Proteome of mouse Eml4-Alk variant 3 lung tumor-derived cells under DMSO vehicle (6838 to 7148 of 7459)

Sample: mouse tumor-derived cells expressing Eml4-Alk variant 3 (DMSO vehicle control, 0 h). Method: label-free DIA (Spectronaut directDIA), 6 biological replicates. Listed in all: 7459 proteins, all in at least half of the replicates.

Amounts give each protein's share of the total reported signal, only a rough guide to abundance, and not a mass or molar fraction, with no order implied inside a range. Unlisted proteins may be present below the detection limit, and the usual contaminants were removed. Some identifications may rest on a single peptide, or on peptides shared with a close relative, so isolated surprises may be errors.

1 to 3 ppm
gene,name
1700017B05Rik,Uncharacterized protein C15orf39 homolog
Abcc3,ATP-binding cassette sub-family C member 3
Acd,Adrenocortical dysplasia protein
Acox3,Acyl-coenzyme A oxidase
Adgra2,Adhesion G protein-coupled receptor A2
Adnp2,Activity-dependent neuroprotector homeobox protein 2
Akt3,RAC-gamma serine/threonine-protein kinase
Alg14,UDP-N-acetylglucosamine transferase subunit ALG14
Als2cl,ALS2 C-terminal-like protein
Amot,Angiomotin
Amotl1,Angiomotin-like protein 1
Amy1/Amy2a5,Alpha-amylase 1
Anapc13,Anaphase-promoting complex subunit 13
Ankrd11,Ankyrin repeat domain-containing protein 11
Arf2,ADP-ribosylation factor 2
Arv1,Protein ARV1
Arvcf,Splicing regulator ARVCF
Atat1,Alpha-tubulin N-acetyltransferase 1
Atg4a,Cysteine protease ATG4A
Atr,Serine/threonine-protein kinase ATR
Atraid,All-trans retinoic acid-induced differentiation factor
Atrip,ATR-interacting protein
Atrn,Attractin
Bbs2,BBSome complex member BBS2
Bcl3,B-cell lymphoma 3 protein homolog
Bcl6,B-cell lymphoma 6 protein homolog
Bdh2,Dehydrogenase/reductase SDR family member 6
Blm,RecQ-like DNA helicase BLM
Bmp7,Bone morphogenetic protein 7
Bnip3,BCL2/adenovirus E1B 19 kDa protein-interacting protein 3
Brca1,Breast cancer type 1 susceptibility protein homolog
C2cd2l,Phospholipid transfer protein C2CD2L
C2cd5,C2 domain-containing protein 5
Caap1,Caspase activity and apoptosis inhibitor 1
Cabin1,Calcineurin-binding protein 1
Cacfd1,Calcium channel flower homolog
Cacnb3,Voltage-dependent L-type calcium channel subunit beta-3
Cadm4,Cell adhesion molecule 4
Camsap3,Calmodulin-regulated spectrin-associated protein 3
Caskin2,Caskin-2
Cbx2,Chromobox protein homolog 2
Ccdc61,Centrosomal protein CCDC61
Ccdc88c,Protein Daple
Ccdc9b,Coiled-coil domain-containing protein 9B
Ccnd3,G1/S-specific cyclin-D3
Cdca2,Cell division cycle-associated protein 2
Cdkl5,Cyclin-dependent kinase-like 5
Cenpc,Centromere protein C
Cep250,Centrosome-associated protein CEP250
Cnn1,Calponin-1
Col1a2,Collagen alpha-2(I) chain
Coq7,"NADPH-dependent 3-demethoxyubiquinone 3-hydroxylase, mitochondrial"
Cox10,"Protoheme IX farnesyltransferase, mitochondrial"
Cox18,"Cytochrome c oxidase assembly protein COX18, mitochondrial"
Cpn1,Carboxypeptidase N catalytic chain
Csgalnact2,Chondroitin sulfate N-acetylgalactosaminyltransferase 2
Cspg4,Chondroitin sulfate proteoglycan 4
Ctnnbip1,Beta-catenin-interacting protein 1
Daam1,Disheveled-associated activator of morphogenesis 1
Dbndd2,Dysbindin domain-containing protein 2
Dcn,Decorin
Ddx25,ATP-dependent RNA helicase DDX25
Dffa,DNA fragmentation factor subunit alpha
Dnaaf9,Dynein axonemal assembly factor 9
Dnmbp,Dynamin-binding protein
Dop1b,Protein DOP1B
Dtx2,Probable E3 ubiquitin-protein ligase DTX2
Dusp19,Dual specificity phosphatase 19
Dusp4,Dual specificity protein phosphatase 4
E2f3,Transcription factor E2F3
E2f8,Transcription factor E2F8
Eapp,E2F-associated phosphoprotein
Edem2,ER degradation-enhancing alpha-mannosidase-like protein 2
Efemp2,EGF-containing fibulin-like extracellular matrix protein 2
Ehbp1,EH domain-binding protein 1
Elmod2,ELMO domain-containing protein 2
Enpp3,Ectonucleotide pyrophosphatase/phosphodiesterase family member 3
Ensa,Alpha-endosulfine
Entpd1,Ectonucleoside triphosphate diphosphohydrolase 1
Fam89b,Leucine repeat adapter protein 25
Fam8a1,"Family with sequence similarity 8, member A1"
Fancd2,Fanconi anemia group D2 protein homolog
Fat4,Protocadherin Fat 4
Fbh1,F-box DNA helicase 1
Fbxl20,F-box/LRR-repeat protein 20
Fbxl6,F-box/LRR-repeat protein 6
Fgf2,Fibroblast growth factor 2
Fig4,Polyphosphoinositide phosphatase
Flcn,Folliculin
Foxa1,Hepatocyte nuclear factor 3-alpha
Foxa2,Hepatocyte nuclear factor 3-beta
Foxm1,Forkhead box protein M1
Foxo1,Forkhead box protein O1
Frmd6,FERM domain-containing protein 6
Fzd1,Frizzled-1
Gm55359,"Predicted gene, 55359"
Gtf3c6,General transcription factor 3C polypeptide 6
Hbegf,Proheparin-binding EGF-like growth factor
Hip1r,Huntingtin-interacting protein 1-related protein
Hjurp,Holliday junction recognition protein
Hmg20b,SWI/SNF-related matrix-associated actin-dependent regulator of chromatin subfamily E member 1-related
Hoga1,"4-hydroxy-2-oxoglutarate aldolase, mitochondrial"
Hspb8,Heat shock protein beta-8
Hycc1,Hyccin
Ier3,Radiation-inducible immediate-early gene IEX-1
Ifi211,Interferon-activable protein 211
Ift52,Intraflagellar transport protein 52 homolog
Ift80,Intraflagellar transport protein 80 homolog
Ing1,Inhibitor of growth protein 1
Ints15,Integrator complex subunit 15
Irs2,Insulin receptor substrate 2
Itpr1,"Inositol 1,4,5-trisphosphate-gated calcium channel ITPR1"
Ivl,Involucrin
Jag1,Protein jagged-1
Jak2,Tyrosine-protein kinase JAK2
Jmjd8,JmjC domain-containing protein 8
Kalrn,Kalirin
Kdelr1,ER lumen protein-retaining receptor 1
Kdm5a,Lysine-specific demethylase 5A
Kif14,Kinesin-like protein KIF14
Kif16b,Kinesin-like protein KIF16B
Klhdc10,Kelch domain-containing protein 10
Klhdc3,Kelch domain-containing protein 3
Klhl26,Kelch-like protein 26
Klkb1,Plasma kallikrein
Kyat1,Kynurenine--oxoglutarate transaminase 1
Layn,Layilin
Lcor,Ligand-dependent corepressor
Leprot,Leptin receptor gene-related protein
Lhfpl2,LHFPL tetraspan subfamily member 2 protein
Loxl2,Lysyl oxidase homolog 2
Lrrc58,Leucine-rich repeat-containing protein 58
Lrrk2,Leucine-rich repeat serine/threonine-protein kinase 2
Ly6c1,Lymphocyte antigen 6C1
Lyn,Tyrosine-protein kinase Lyn
Lyrm2,LYR motif-containing protein 2
Lyst,Lysosomal-trafficking regulator
Madd,MAP kinase-activating death domain protein
Malt1,Mucosa-associated lymphoid tissue lymphoma translocation protein 1 homolog
Map1lc3a,Microtubule-associated protein 1 light chain 3 alpha
Map3k3,Mitogen-activated protein kinase kinase kinase 3
Map4k3,Mitogen-activated protein kinase kinase kinase kinase 3
Mapk8ip3,C-Jun-amino-terminal kinase-interacting protein 3
Marveld1,MARVEL domain-containing protein 1
Mbd1,Methyl-CpG-binding domain protein 1
Mboat2,Membrane-bound glycerophospholipid O-acyltransferase 2
Mbtps1,Membrane-bound transcription factor site-1 protease
Mcam,Cell surface glycoprotein MUC18
Mcur1,Mitochondrial calcium uniporter regulator 1
Med9,Mediator of RNA polymerase II transcription subunit 9
Metap1d,"Methionine aminopeptidase 1D, mitochondrial"
Mettl15,12S rRNA N(4)-cytidine methyltransferase METTL15
Mfsd8,Major facilitator superfamily domain-containing protein 8
Mideas,Mitotic deacetylase-associated SANT domain protein
Mknk1,MAP kinase-interacting serine/threonine-protein kinase 1
Mlxip,MLX-interacting protein
Mplkip,M-phase-specific PLK1-interacting protein
Msrb2,"Methionine-R-sulfoxide reductase B2, mitochondrial"
Mt2,Metallothionein-2
Mthfd2l,"Bifunctional methylenetetrahydrofolate dehydrogenase/cyclohydrolase 2, mitochondrial"
Mtmr7,Phosphatidylinositol-3-phosphate phosphatase MTMR7
Mtres1,Mitochondrial transcription rescue factor 1
Mtss1,Protein MTSS 1
Mvb12b,Multivesicular body subunit 12B
Myl9,Myosin regulatory light polypeptide 9
Myo19,Unconventional myosin-XIX
Nbeal1,Neurobeachin-like 1
Ndel1,Nuclear distribution protein nudE-like 1
Nedd9,Enhancer of filamentation 1
Net1,Neuroepithelial cell-transforming gene 1 protein
Nfatc2ip,NFATC2-interacting protein
Nmnat3,Nicotinamide/nicotinic acid mononucleotide adenylyltransferase 3
Nr2c1,Nuclear receptor subfamily 2 group C member 1
Nr2f1,COUP transcription factor 1
Nrbf2,Nuclear receptor-binding factor 2
Nrxn1,Neurexin-1
Nsmaf,Protein FAN
Nthl1,Endonuclease III-like protein 1
Odf2l,Protein BCAP
Osbpl1a,Oxysterol-binding protein-related protein 1
Oscp1,Protein OSCP1
P3h2,Prolyl 3-hydroxylase 2
Pacs2,Phosphofurin acidic cluster sorting protein 2
Parp10,Protein mono-ADP-ribosyltransferase PARP10
Parp9,Protein mono-ADP-ribosyltransferase PARP9
Pbxip1,Pre-B-cell leukemia transcription factor-interacting protein 1
Pdcd7,Programmed cell death protein 7
Pde4a,"3',5'-cyclic-AMP phosphodiesterase 4A"
Pdgfc,Platelet-derived growth factor C
Pex6,Peroxisomal ATPase PEX6
Phlda2,Pleckstrin homology-like domain family A member 2
Phldb3,"Pleckstrin homology-like domain, family B, member 3"
Phlpp1,PH domain leucine-rich repeat-containing protein phosphatase 1
Phyh,"Phytanoyl-CoA dioxygenase, peroxisomal"
Phykpl,5-phosphohydroxy-L-lysine phospho-lyase
Pick1,PRKCA-binding protein
Pla2g12a,Group XIIA secretory phospholipase A2
Plekhh2,Pleckstrin homology domain-containing family H member 2
Pomgnt2,"Protein O-linked-mannose beta-1,4-N-acetylglucosaminyltransferase 2"
Pomt1,Protein O-mannosyl-transferase 1
Pon3,Serum paraoxonase/lactonase 3
Ppip5k1,Inositol hexakisphosphate and diphosphoinositol-pentakisphosphate kinase 1
Ppp1r13b,Apoptosis-stimulating of p53 protein 1
Prcp,Lysosomal Pro-X carboxypeptidase
Prdm2,"PR domain-containing 2, with ZNF domain"
Psd3,PH and SEC7 domain-containing protein 3
Q80X32,UPF0461 protein C5orf24 homolog
Rad54b,DNA repair and recombination protein RAD54B
Rad54l2,Helicase ARIP4
Raet1c,Retinoic acid early-inducible protein 1-gamma
Ralgapa1,Ral GTPase-activating protein subunit alpha-1
Rassf2,Ras association domain-containing protein 2
Rbl2,Retinoblastoma-like protein 2
Rchy1,RING finger and CHY zinc finger domain-containing protein 1
Resf1,Retroelement silencing factor 1
Rgn,Regucalcin
Rhbdd2,Rhomboid domain-containing protein 2
Rhod,Rho-related GTP-binding protein RhoD
Rint1,RAD50-interacting protein 1
Ripk4,Receptor-interacting serine/threonine-protein kinase 4
Rnf135,E3 ubiquitin-protein ligase RNF135
Rnf138,E3 ubiquitin-protein ligase RNF138
Rnf149,E3 ubiquitin-protein ligase RNF149
Rnf168,E3 ubiquitin-protein ligase RNF168
Rnf170,E3 ubiquitin-protein ligase RNF170
Rnf185,E3 ubiquitin-protein ligase RNF185
Rnf31,E3 ubiquitin-protein ligase RNF31
Rreb1,Ras-responsive element-binding protein 1
Rsbn1l,Round spermatid basic protein 1-like
Rtkn2,Rhotekin-2
Sash1,SAM and SH3 domain-containing protein 1
Saysd1,SAYSvFN domain-containing protein 1
Sc5d,Lathosterol oxidase
Scara3,Scavenger receptor class A member 3
Scrn1,Secernin-1
Sdc3,Syndecan-3
Sdhaf2,"Succinate dehydrogenase assembly factor 2, mitochondrial"
Selp,P-selectin
Sephs2,"Selenide, water dikinase 2"
Serpinb8,Serpin B8
Sgtb,Small glutamine-rich tetratricopeptide repeat-containing protein beta
Sh3bp5l,SH3 domain-binding protein 5-like
Sh3rf1,E3 ubiquitin-protein ligase SH3RF1
Shf,SH2 domain-containing adapter protein F
Shq1,Protein SHQ1 homolog
Simc1,SUMO-interacting motif-containing protein 1
Siva1,Apoptosis regulatory protein Siva
Ski,Ski oncogene
Slc27a1,Long-chain fatty acid transport protein 1
Slc45a4,Solute carrier family 45 member 4
Slco3a1,Solute carrier organic anion transporter family member 3A1
Smim1,Small integral membrane protein 1
Smox,Spermine oxidase
Smurf2,E3 ubiquitin-protein ligase SMURF2
Sod3,Extracellular superoxide dismutase [Cu-Zn]
Sorbs3,Vinexin
Stat5b,Signal transducer and activator of transcription 5B
Stc1,Stanniocalcin-1
Sult2b1,Sulfotransferase 2B1
Syde1,Rho GTPase-activating protein SYDE1
Synpo,Synaptopodin
Tbc1d2b,TBC1 domain family member 2B
Tcf7l2,Transcription factor 7-like 2
Tecpr2,Tectonin beta-propeller repeat-containing 2
Thumpd2,U6 snRNA (guanine-N(2))-methyltransferase THUMPD2
Tlr2,Toll-like receptor 2
Tmem106a,Transmembrane protein 106A
Tmem126b,"Complex I assembly factor TMEM126B, mitochondrial"
Tmem134,Transmembrane protein 134
Tmem135,Transmembrane protein 135
Tmem175,Endosomal/lysosomal proton channel TMEM175
Tmem39b,Transmembrane protein 39B
Tmem51,Transmembrane protein 51
Tmub1,Transmembrane and ubiquitin-like domain-containing protein 1
Tnfrsf23,Tumor necrosis factor receptor superfamily member 23
Tomm40l,Mitochondrial import receptor subunit TOM40B
Tpk1,Thiamine pyrophosphokinase 1
Trappc6a,Trafficking protein particle complex subunit 6A
Tsku,Tsukushi
Tspan7,Tetraspanin-7
Tspyl2,Testis-specific Y-encoded-like protein 2
Ttc28,Tetratricopeptide repeat protein 28
Ttf1,Transcription termination factor 1
Tusc3,Dolichyl-diphosphooligosaccharide--protein glycosyltransferase subunit TUSC3
Twnk,Twinkle mtDNA helicase
Ube2q2,Ubiquitin-conjugating enzyme E2 Q2
Ubxn8,UBX domain-containing protein 8
Ulbp1,UL16-binding protein 1
Usp36,Ubiquitin carboxyl-terminal hydrolase 36
Utp11,Probable U3 small nucleolar RNA-associated protein 11
Vangl2,Vang-like protein 2
Vegfa,Vascular endothelial growth factor A
Wdr59,GATOR2 complex protein WDR59
Wdsub1,"WD repeat, SAM and U-box domain-containing protein 1"
Wwc1,Protein KIBRA
Xpa,DNA repair protein complementing XP-A cells homolog
Yipf6,Protein YIPF6
Zbtb38,Zinc finger and BTB domain-containing 38
Zc3h3,Zinc finger CCCH domain-containing protein 3
Zer1,Protein zer-1 homolog
Zfc3h1,"Zinc finger, C3H1-type-containing"
Zfp740,Zinc finger protein 740
Zfp971,Zinc finger protein 971
Zfyve1,Zinc finger FYVE domain-containing protein 1
Zkscan1,Zinc finger protein with KRAB and SCAN domains 1
Zmat3,Zinc finger matrin-type protein 3
Zmiz2,Zinc finger MIZ domain-containing protein 2
Znf654,Zinc finger protein 654
Znf655,Zinc finger protein 655
Znf703,Zinc finger protein 703
Zscan26,Zinc finger and SCAN domain-containing protein 26